## calcium/calmodulin-dependent protein kinase II gamma (CAMK2G) in Equus caballus

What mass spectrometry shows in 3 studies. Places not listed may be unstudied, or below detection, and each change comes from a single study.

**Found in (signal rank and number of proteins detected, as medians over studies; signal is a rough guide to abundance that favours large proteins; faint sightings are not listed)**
- left atrium	#820 of 4500 (1 study)
- right atrium	#890 of 4800 (1 study)
- right ventricle	#890 of 4600 (1 study)
- left ventricle	#920 of 4500 (1 study)
- myofibroblasts	#980 of 3200 (1 study)
- articular cartilage	#1300 of 3000 (1 study)